**STX18 (Syntaxin 18), Chlorocebus sabaeus**

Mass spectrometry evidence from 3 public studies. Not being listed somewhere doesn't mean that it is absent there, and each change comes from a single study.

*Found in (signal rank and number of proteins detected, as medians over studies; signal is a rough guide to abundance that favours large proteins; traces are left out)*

Vero E6 cells [#2500 of 5100 (2 studies, 1800 to 3300)]
Vero E6 cells (Chlorocebus sabaeus with Severe acute respiratory syndrome coronavirus 2) [#2700 of 5200 (2 studies, 2100 to 3300)]
COS-7 cells [#4500 of 7900 (1 study)]